# At2g07698 – ATP synthase subunit alpha, mitochondrial in Arabidopsis thaliana

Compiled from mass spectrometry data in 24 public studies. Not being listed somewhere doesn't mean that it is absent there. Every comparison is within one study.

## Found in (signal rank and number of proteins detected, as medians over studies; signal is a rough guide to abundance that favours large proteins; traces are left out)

• embryo  #34 of 1900 (1 study)
• whole plant  #83 of 4300 (3 studies, 82 to 99)
• seedling  #80 of 3800 (7 studies, 23 to 250)
• seedling (Arabidopsis thaliana with Actinacidiphila cocklensis)  #69 of 2400 (1 study)
• leaf  #89 of 3000 (7 studies, 30 to 170)
• seedling (Arabidopsis thaliana with Actinacidiphila bryophytorum)  #82 of 2400 (1 study)
• leaf epidermis (Arabidopsis thaliana with Fusarium graminearum)  #110 of 3600 (1 study)
• leaf epidermis  #140 of 3700 (1 study)

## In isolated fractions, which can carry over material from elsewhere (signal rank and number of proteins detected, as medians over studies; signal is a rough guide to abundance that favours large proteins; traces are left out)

• leaf, membranes  #31 of 2600 (1 study)
• leaf, Golgi apparatus  #100 of 730 (1 study)
• leaf, cell wall  #200 of 2300 (1 study)
• shoot, thylakoids  #280 of 2600 (1 study)
• cultured cells, clathrin-coated vesicles  #420 of 3400 (1 study)

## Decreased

• iron deficiency vs control — rosette leaves of hydroponically grown Arabidopsis thaliana Col-0 plants — 1.8× (n=4)
• simultaneous copper and iron deficiency vs control — rosette leaves of hydroponically grown Arabidopsis thaliana Col-0 plants — 1.7× (n=4)
• bpg2-2 mutant vs wild type — 3-day-old Arabidopsis thaliana seedlings — 1.5× (n=3)